Protein abundance in human ASC/TERT1 adipose-derived mesenchymal stem cells with TLR10 knockdown [1-200 of 7235]

ASC/TERT1 cells are telomerase-immortalized adipose-derived mesenchymal stem cells. Here, Toll-like receptor 10 (TLR10) was partially silenced with a stably integrated shRNA lentiviral vector, and a single-cell clone was expanded. The cells were grown in standard growth medium without any differentiation stimulus.

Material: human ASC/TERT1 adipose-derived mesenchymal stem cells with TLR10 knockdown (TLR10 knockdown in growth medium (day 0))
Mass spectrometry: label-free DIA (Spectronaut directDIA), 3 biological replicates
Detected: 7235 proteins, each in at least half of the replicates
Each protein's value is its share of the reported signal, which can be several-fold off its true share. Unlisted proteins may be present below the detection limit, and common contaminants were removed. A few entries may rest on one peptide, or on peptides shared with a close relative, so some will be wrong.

VIM (Vimentin) [P08670]: 5.6%; ACTG1 (Actin, cytoplasmic 2) [P63261]: 5.1%; TUBA1A (Tubulin alpha-1A chain) [Q71U36]: 1.5%; PKM (Pyruvate kinase PKM) [P14618]: 1.4%; H4C1 (Histone H4) [P62805]: 1.3%; ANXA2 (Annexin A2) [P07355]: 1%; LGALS1 (Galectin-1) [P09382]: 1%; GAPDH (Glyceraldehyde-3-phosphate dehydrogenase) [P04406]: 0.96%; LDHA (L-lactate dehydrogenase A chain) [P00338]: 0.94%; MIF (Macrophage migration inhibitory factor) [P14174]: 0.93%; H1-2 (Histone H1.2) [P16403]: 0.9%; HSP90B1 (Endoplasmin) [P14625]: 0.81%; H2AC6 (Histone H2A type 1-C) [Q93077]: 0.79%; PPIA (Peptidyl-prolyl cis-trans isomerase A) [P62937]: 0.75%; EEF1A1 (Elongation factor 1-alpha 1) [P68104]: 0.74%; TXN (Thioredoxin) [P10599]: 0.73%; HSP90AA1 (Heat shock protein HSP 90-alpha) [P07900]: 0.71%; TUBB4B (Tubulin beta-4B chain) [P68371]: 0.67%; LMNA (Prelamin-A/C) [P02545]: 0.65%; TPI1 (Triosephosphate isomerase) [P60174]: 0.57%; CALR (Calreticulin) [P27797]: 0.55%; PGK1 (Phosphoglycerate kinase 1) [P00558]: 0.51%; ANXA5 (Annexin A5) [P08758]: 0.5%; MDH2 (Malate dehydrogenase, mitochondrial) [P40926]: 0.49%; PFN1 (Profilin-1) [P07737]: 0.47%; H1-5 (Histone H1.5) [P16401]: 0.47%; PDIA3 (Protein disulfide-isomerase A3) [P30101]: 0.46%; PRDX1 (Peroxiredoxin-1) [Q06830]: 0.44%; ENO1 (Alpha-enolase) [P06733]: 0.42%.
ALDOA (Fructose-bisphosphate aldolase A) [P04075]: 0.42%; HSP90AB1 (Heat shock protein HSP 90-beta) [P08238]: 0.38%; HSPA5 (Endoplasmic reticulum chaperone BiP) [P11021]: 0.34%; HSPE1 (10 kDa heat shock protein, mitochondrial) [P61604]: 0.34%; P4HB (Protein disulfide-isomerase) [P07237]: 0.34%; ATP5F1B (ATP synthase F(1) complex subunit beta, mitochondrial) [P06576]: 0.33%; ANXA1 (Annexin A1) [P04083]: 0.32%; CALU (Calumenin) [O43852]: 0.31%; YWHAZ (14-3-3 protein zeta/delta) [P63104]: 0.31%; YWHAB (14-3-3 protein beta/alpha) [P31946]: 0.3%; TAGLN2 (Transgelin-2) [P37802]: 0.29%; YWHAE (14-3-3 protein epsilon) [P62258]: 0.28%; HNRNPA2B1 (Heterogeneous nuclear ribonucleoproteins A2/B1) [P22626]: 0.28%; PRDX6 (Peroxiredoxin-6) [P30041]: 0.28%; ATP5F1A (ATP synthase F(1) complex subunit alpha, mitochondrial) [P25705]: 0.27%; RAN (GTP-binding nuclear protein Ran) [P62826]: 0.27%; HSPB1 (Heat shock protein beta-1) [P04792]: 0.26%; PDIA6 (Protein disulfide-isomerase A6) [Q15084]: 0.26%; PPIB (Peptidyl-prolyl cis-trans isomerase B) [P23284]: 0.25%; NCL (Nucleolin) [P19338]: 0.25%; TMSB4X (Thymosin beta-4) [P62328]: 0.24%; RPL6 (Large ribosomal subunit protein eL6) [Q02878]: 0.24%; TUBB (Tubulin beta chain) [P07437]: 0.23%; HNRNPK (Heterogeneous nuclear ribonucleoprotein K) [P61978]: 0.23%; CLIC1 (Chloride intracellular channel protein 1) [O00299]: 0.23%; TPM4 (Tropomyosin alpha-4 chain) [P67936]: 0.23%; RPL27A (Large ribosomal subunit protein uL15) [P46776]: 0.23%; ACTN1 (Alpha-actinin-1) [P12814]: 0.22%; EIF4A1 (Eukaryotic initiation factor 4A-I) [P60842]: 0.22%.
S100A11 (Protein S100-A11) [P31949]: 0.22%; HNRNPA1 (Heterogeneous nuclear ribonucleoprotein A1) [P09651]: 0.21%; UBA52 (Ubiquitin-ribosomal protein eL40 fusion protein) [P62987]: 0.2%; EEF2 (Elongation factor 2) [P13639]: 0.2%; LDHB (L-lactate dehydrogenase B chain) [P07195]: 0.2%; RPS25 (Small ribosomal subunit protein eS25) [P62851]: 0.2%; RPS6 (Small ribosomal subunit protein eS6) [P62753]: 0.2%; RPSA (Small ribosomal subunit protein uS2) [P08865]: 0.2%; ANXA6 (Annexin A6) [P08133]: 0.2%; MSN (Moesin) [P26038]: 0.2%; RPS3 (Small ribosomal subunit protein uS3) [P23396]: 0.19%; CLTC (Clathrin heavy chain 1) [Q00610]: 0.19%; FABP5 (Fatty acid-binding protein 5) [Q01469]: 0.19%; GSN (Gelsolin) [P06396]: 0.19%; RPL13 (Large ribosomal subunit protein eL13) [P26373]: 0.18%; NME2 (Nucleoside diphosphate kinase B) [P22392]: 0.18%; H3C15 (Histone H3.2) [Q71DI3]: 0.18%; PCBP2 (Poly(rC)-binding protein 2) [Q15366]: 0.18%; FLNA (Filamin-A) [P21333]: 0.18%; HSPD1 (60 kDa heat shock protein, mitochondrial) [P10809]: 0.18%; HSPA8 (Heat shock cognate 71 kDa protein) [P11142]: 0.18%; RACK1 (Small ribosomal subunit protein RACK1) [P63244]: 0.17%; CNN3 (Calponin-3) [Q15417]: 0.17%; RPL22 (Large ribosomal subunit protein eL22) [P35268]: 0.17%; P4HA1 (Prolyl 4-hydroxylase subunit alpha-1) [P13674]: 0.17%; HSPA9 (Stress-70 protein, mitochondrial) [P38646]: 0.17%; FSCN1 (Fascin) [Q16658]: 0.16%; STMN1 (Stathmin) [P16949]: 0.16%; RPL18 (Large ribosomal subunit protein eL18) [Q07020]: 0.16%.
HSPA1A/HSPA1B (Heat shock 70 kDa protein 1A) [P0DMV8]: 0.16%; ANPEP (Aminopeptidase N) [P15144]: 0.16%; PABPC1 (Polyadenylate-binding protein 1) [P11940]: 0.15%; CTSB (Cathepsin B) [P07858]: 0.15%; RPL14 (Large ribosomal subunit protein eL14) [P50914]: 0.15%; RCN3 (Reticulocalbin-3) [Q96D15]: 0.15%; YWHAQ (14-3-3 protein theta) [P27348]: 0.15%; MT1X (Metallothionein-1X) [P80297]: 0.15%; MYH9 (Myosin-9) [P35579]: 0.15%; VDAC1 (Non-selective voltage-gated ion channel VDAC1) [P21796]: 0.15%; RPS16 (Small ribosomal subunit protein uS9) [P62249]: 0.15%; RPL7A (Large ribosomal subunit protein eL8) [P62424]: 0.15%; RNH1 (Ribonuclease inhibitor) [P13489]: 0.14%; RPL30 (Large ribosomal subunit protein eL30) [P62888]: 0.14%; RPLP0 (Large ribosomal subunit protein uL10) [P05388]: 0.14%; RPS8 (Small ribosomal subunit protein eS8) [P62241]: 0.14%; ARHGDIA (Rho GDP-dissociation inhibitor 1) [P52565]: 0.14%; FLNB (Filamin-B) [O75369]: 0.14%; GSTO1 (Glutathione S-transferase omega-1) [P78417]: 0.14%; CALM1/CALM2/CALM3 (Calmodulin-1) [P0DP23]: 0.14%; GDI2 (Rab GDP dissociation inhibitor beta) [P50395]: 0.13%; RPS2 (Small ribosomal subunit protein uS5) [P15880]: 0.13%; PRKCSH (Glucosidase 2 subunit beta) [P14314]: 0.13%; CFL1 (Cofilin-1) [P23528]: 0.13%; RPL15 (Large ribosomal subunit protein eL15) [P61313]: 0.13%; CSTB (Cystatin-B) [P04080]: 0.13%; PHB1 (Prohibitin 1) [P35232]: 0.13%; RPL12 (Large ribosomal subunit protein uL11) [P30050]: 0.13%; RPS18 (Small ribosomal subunit protein uS13) [P62269]: 0.13%.
RDX (Radixin) [P35241]: 0.12%; RPLP2 (Large ribosomal subunit protein P2) [P05387]: 0.12%; CCT3 (T-complex protein 1 subunit gamma) [P49368]: 0.12%; RPL26 (Large ribosomal subunit protein uL24) [P61254]: 0.12%; HLA-A (HLA class I histocompatibility antigen, A alpha chain) [P04439]: 0.12%; PRDX3 (Thioredoxin-dependent peroxide reductase, mitochondrial) [P30048]: 0.12%; AHCY (Adenosylhomocysteinase) [P23526]: 0.12%; CKAP4 (Cytoskeleton-associated protein 4) [Q07065]: 0.12%; EEF1G (Elongation factor 1-gamma) [P26641]: 0.12%; TALDO1 (Transaldolase) [P37837]: 0.12%; PHB2 (Prohibitin-2) [Q99623]: 0.11%; CCT8 (T-complex protein 1 subunit theta) [P50990]: 0.11%; PLS3 (Plastin-3) [P13797]: 0.11%; VDAC2 (Non-selective voltage-gated ion channel VDAC2) [P45880]: 0.11%; DDX5 (Probable ATP-dependent RNA helicase DDX5) [P17844]: 0.11%; G6PD (Glucose-6-phosphate 1-dehydrogenase) [P11413]: 0.11%; PSAP (Prosaposin) [P07602]: 0.11%; SH3BGRL3 (SH3 domain-binding glutamic acid-rich-like protein 3) [Q9H299]: 0.11%; ARPC4 (Actin-related protein 2/3 complex subunit 4) [P59998]: 0.11%; DDOST (Dolichyl-diphosphooligosaccharide--protein glycosyltransferase 48 kDa subunit) [P39656]: 0.11%; MAP4 (Microtubule-associated protein 4) [P27816]: 0.11%; H2BC17/H2BC3/H2BC5/… (Histone H2B type 1-O) [P23527]: 0.11%; RPL8 (Large ribosomal subunit protein uL2) [P62917]: 0.1%; SRSF3 (Serine/arginine-rich splicing factor 3) [P84103]: 0.1%; EEF1D (Elongation factor 1-delta) [P29692]: 0.1%; HNRNPU (Heterogeneous nuclear ribonucleoprotein U) [Q00839]: 0.1%; PSME1 (Proteasome activator complex subunit 1) [Q06323]: 0.1%; HNRNPC (Heterogeneous nuclear ribonucleoproteins C1/C2) [P07910]: 0.1%; RPN1 (Dolichyl-diphosphooligosaccharide--protein glycosyltransferase subunit 1) [P04843]: 0.1%.
COL6A1 (Collagen alpha-1(VI) chain) [P12109]: 0.1%; ACTR3 (Actin-related protein 3) [P61158]: 0.1%; EEF1B2 (Elongation factor 1-beta) [P24534]: 0.1%; VCL (Vinculin) [P18206]: 0.1%; FN1 (Fibronectin) [P02751]: 0.1%; TUFM (Elongation factor Tu, mitochondrial) [P49411]: 0.1%; COL6A3 (Collagen alpha-3(VI) chain) [P12111]: 0.1%; PLEC (Plectin) [Q15149]: 0.1%; PGAM1 (Phosphoglycerate mutase 1) [P18669]: 0.099%; RCN1 (Reticulocalbin-1) [Q15293]: 0.098%; RPS12 (Small ribosomal subunit protein eS12) [P25398]: 0.098%; RPL9 (Large ribosomal subunit protein uL6) [P32969]: 0.098%; GSTP1 (Glutathione S-transferase P) [P09211]: 0.097%; ACTN4 (Alpha-actinin-4) [O43707]: 0.097%; TUBB6 (Tubulin beta-6 chain) [Q9BUF5]: 0.097%; HNRNPR (Heterogeneous nuclear ribonucleoprotein R) [O43390]: 0.096%; EIF5A (Eukaryotic translation initiation factor 5A-1) [P63241]: 0.096%; FKBP10 (Peptidyl-prolyl cis-trans isomerase FKBP10) [Q96AY3]: 0.095%; CCT6A (T-complex protein 1 subunit zeta) [P40227]: 0.095%; TXNDC5 (Thioredoxin domain-containing protein 5) [Q8NBS9]: 0.095%; CAPZA2 (F-actin-capping protein subunit alpha-2) [P47755]: 0.095%; PHGDH (D-3-phosphoglycerate dehydrogenase) [O43175]: 0.095%; UBA1 (Ubiquitin-like modifier-activating enzyme 1) [P22314]: 0.095%; COL1A2 (Collagen alpha-2(I) chain) [P08123]: 0.094%; PDIA4 (Protein disulfide-isomerase A4) [P13667]: 0.094%; H1-4 (Histone H1.4) [P10412]: 0.094%; COL1A1 (Collagen alpha-1(I) chain) [P02452]: 0.094%; FASN (Fatty acid synthase) [P49327]: 0.092%; MYL6 (Myosin light polypeptide 6) [P60660]: 0.092%.
WDR1 (WD repeat-containing protein 1) [O75083]: 0.091%; KHDRBS1 (KH domain-containing, RNA-binding, signal transduction-associated protein 1) [Q07666]: 0.091%; LASP1 (LIM and SH3 domain protein 1) [Q14847]: 0.09%; CALD1 (Caldesmon) [Q05682]: 0.09%; AHNAK (Neuroblast differentiation-associated protein AHNAK) [Q09666]: 0.09%; TKT (Transketolase) [P29401]: 0.089%; SOD2 (Superoxide dismutase [Mn], mitochondrial) [P04179]: 0.089%; HLA-F (HLA class I histocompatibility antigen, alpha chain F) [P30511]: 0.089%; GANAB (Neutral alpha-glucosidase AB) [Q14697]: 0.088%; COL6A2 (Collagen alpha-2(VI) chain) [P12110]: 0.087%; RPL11 (Large ribosomal subunit protein uL5) [P62913]: 0.087%; ANXA4 (Annexin A4) [P09525]: 0.087%; TLN1 (Talin-1) [Q9Y490]: 0.087%; RPS20 (Small ribosomal subunit protein uS10) [P60866]: 0.087%; ILF3 (Interleukin enhancer-binding factor 3) [Q12906]: 0.086%; PRDX5 (Peroxiredoxin-5, mitochondrial) [P30044]: 0.086%; FKBP9 (Peptidyl-prolyl cis-trans isomerase FKBP9) [O95302]: 0.086%; GLUD1 (Glutamate dehydrogenase 1, mitochondrial) [P00367]: 0.085%; CAP1 (Adenylyl cyclase-associated protein 1) [Q01518]: 0.084%; RPS19 (Small ribosomal subunit protein eS19) [P39019]: 0.084%; HNRNPM (Heterogeneous nuclear ribonucleoprotein M) [P52272]: 0.083%; SERPINH1 (Serpin H1) [P50454]: 0.083%; COLGALT1 (Procollagen galactosyltransferase 1) [Q8NBJ5]: 0.082%; S100A13 (Protein S100-A13) [Q99584]: 0.081%; RPL3 (Large ribosomal subunit protein uL3) [P39023]: 0.081%; RPL10A (Large ribosomal subunit protein uL1) [P62906]: 0.08%.

Vimentin and cytoplasmic actin lead the list, followed by tubulin, glycolytic enzymes, histones and ER chaperones, a profile typical of cultured mesenchymal cells.